# Dlat – Acetyltransferase component of pyruvate dehydrogenase complex, Cricetulus griseus

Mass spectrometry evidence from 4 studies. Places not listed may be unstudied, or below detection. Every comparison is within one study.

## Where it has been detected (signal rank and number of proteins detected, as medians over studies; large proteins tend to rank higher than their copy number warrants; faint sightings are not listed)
CHO-K1GS cells [#260 of 4700 (1 study)]
CHO-K1 cells [#360 of 4400 (3 studies, 250 to 660)]

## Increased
late death phase vs logarithmic phase, in CHO-K1 suspension cells from bioreactor cultures: 14x (n=2)